**Human plasma metabolites after 71 hours of saline infusion compared with pre-infusion in adults with overweight or obesity**

In the placebo arm of a glucagon trial, adults with overweight or obesity stayed in a clinical research unit and received a continuous intravenous saline infusion. Fasting plasma taken at 71 hours was compared with fasting plasma taken half an hour before the infusion began.

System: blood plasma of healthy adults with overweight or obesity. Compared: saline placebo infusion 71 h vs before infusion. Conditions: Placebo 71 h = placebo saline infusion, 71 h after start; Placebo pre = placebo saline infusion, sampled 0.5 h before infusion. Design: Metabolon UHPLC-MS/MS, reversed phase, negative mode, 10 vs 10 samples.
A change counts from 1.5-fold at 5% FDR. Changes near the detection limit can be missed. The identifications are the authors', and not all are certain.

Of 274 compounds compared, 2 were higher and none lower in “Placebo 71 h” than in “Placebo pre”.

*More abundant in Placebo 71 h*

| metabolite | fold change | same direction in |
| --- | --- | --- |
| 2-Acetamidophenol sulfate | 3.1x | 10/10 |
| 2-Aminophenol sulfate | 2.9x | 10/10 |

Two related aminophenol sulfates rise. Many participants in the low-dose glucagon arm show a similar rise at 71 h, which points to something shared by the inpatient stay, such as diet, rather than to the saline infusion itself.